**pdia5 Protein disulfide isomerase family A, member 5 in Danio rerio [B0S5S6]**

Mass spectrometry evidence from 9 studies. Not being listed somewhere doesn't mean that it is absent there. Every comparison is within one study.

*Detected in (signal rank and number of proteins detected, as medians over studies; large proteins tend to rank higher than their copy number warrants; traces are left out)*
- liver  rank 630 of 5200 (1 study)
- larva  rank 980 of 3700 (2 studies, 760 to 1200)
- larval trunk  rank 1300 of 5700 (1 study)
- PAC2 cells  rank 1900 of 6400 (1 study)
- eye  rank 1400 of 2700 (1 study)
- endothelial cells  rank 1200 of 2000 (1 study)
- atrium  rank 2600 of 5300 (1 study)
- ventricle  rank 2800 of 5000 (1 study)
- sperm  rank 3100 of 4700 (1 study)

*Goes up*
- day 28 (late stationary phase) vs day 4 (early exponential phase), in zebrafish PAC2 embryonic cell line cultured cells: 1.5x (n=3)